**Conserved oligomeric Golgi complex subunit 8 (cogc-8), Caenorhabditis elegans**

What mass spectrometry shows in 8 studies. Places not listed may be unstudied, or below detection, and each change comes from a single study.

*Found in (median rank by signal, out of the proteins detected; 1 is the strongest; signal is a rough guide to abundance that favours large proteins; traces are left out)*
- larva  no. 2100 of 3300 (1 study)
- whole body  no. 2800 of 5800 (2 studies, 2800 to 2900)
- young adult  no. 3000 of 5400 (1 study)
- whole animal  no. 3200 of 6000 (1 study)
- whole organism  no. 2900 of 4900 (2 studies, 2900 to 3000)
- L4 larva  no. 4100 of 6000 (1 study)

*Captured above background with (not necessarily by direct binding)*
- DAF-16::TurboID pull-down vs control line pull-down, wild-type background, in streptavidin pull-downs of biotinylated proteins from whole Caenorhabditis elegans animals: 570x (n=3)
- DAF-16::TurboID pull-down in daf-2(e1370) vs control line pull-down, in streptavidin pull-downs of biotinylated proteins from whole Caenorhabditis elegans animals: 380x (n=3)